**Felis catus ETF1 (Eukaryotic peptide chain release factor subunit 1)**

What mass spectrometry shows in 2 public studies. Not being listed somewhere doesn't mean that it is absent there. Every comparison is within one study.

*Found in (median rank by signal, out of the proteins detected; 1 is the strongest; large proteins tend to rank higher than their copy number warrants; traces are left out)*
* renal medulla; no. 630 of 2400 (1 study)
* renal cortex; no. 930 of 2600 (1 study)
* oocytes; no. 1500 of 3200 (1 study)